Title: Sus scrofa Solute carrier family 3 member 2 (SLC3A2) [A0A5G2RCQ0]

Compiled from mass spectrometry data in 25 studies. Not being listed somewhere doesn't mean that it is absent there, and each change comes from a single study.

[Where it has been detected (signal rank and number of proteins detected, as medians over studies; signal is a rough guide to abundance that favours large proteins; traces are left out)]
• anterior pituitary cells: no. 210 of 6400 (1 study)
• kidney: no. 160 of 3300 (1 study)
• cerebral cortex: no. 320 of 4600 (1 study)
• caudate nucleus: no. 350 of 5100 (1 study)
• glomerulus: no. 220 of 1400 (1 study)
• blood plasma: no. 250 of 1000 (1 study)
• pancreatic ductal organoids: no. 810 of 8300 (1 study)
• pancreas: no. 900 of 6500 (2 studies, 790 to 1000)
• proximal colon: no. 720 of 3500 (1 study)
• jejunum: no. 760 of 3500 (1 study)
• endometrium: no. 940 of 5100 (1 study)
• IPEC-J2 cells: no. 660 of 2000 (1 study)
• IPEC-J2 cells (Sus scrofa with Salmonella enterica): no. 670 of 2100 (1 study)
• fermented sausage (Sus scrofa with Lactococcus lactis): no. 700 of 1900 (1 study)
• granulosa cells: no. 990 of 3700 (2 studies, 810 to 1200)
• cerebrospinal fluid: no. 500 of 740 (1 study)
• cecum: no. 1300 of 3500 (1 study)
• jejunum: no. 820 of 1300 (1 study)
• jejunum (Sus scrofa domesticus with Porcine epidemic diarrhea virus): no. 840 of 1300 (1 study)
• lung: no. 2300 of 6100 (1 study)
• liver: no. 2200 of 5600 (1 study)
• skeletal muscle: no. 1700 of 3000 (1 study)
• lung: no. 2200 of 4600 (1 study)
• peripheral blood mononuclear cells: no. 1800 of 2800 (1 study)
• longissimus dorsi muscle: no. 2400 of 5100 (1 study)
• lung upper lobe: no. 1900 of 2900 (1 study)
• distal colon: no. 2000 of 3200 (1 study)
• ileum: no. 2100 of 3300 (1 study)
• lung lower lobe: no. 2100 of 3200 (1 study)
• duodenum: no. 2400 of 3500 (1 study)

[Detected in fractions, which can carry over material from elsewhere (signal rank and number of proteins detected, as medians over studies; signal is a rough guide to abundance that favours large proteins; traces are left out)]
• gastric parietal cells, stimulation-associated vesicles: no. 130 of 2400 (1 study)
• gastric parietal cells, tubulovesicles: no. 250 of 2400 (1 study)
• blood plasma, depleted of abundant proteins: no. 330 of 1100 (1 study)
• seminal plasma, extracellular vesicles: no. 520 of 1800 (1 study)

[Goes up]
• 6 months vs 0 months old, small-body Lijiang pigs [longissimus dorsi muscle of small-body Lijiang pigs]: 2.5x (n=3)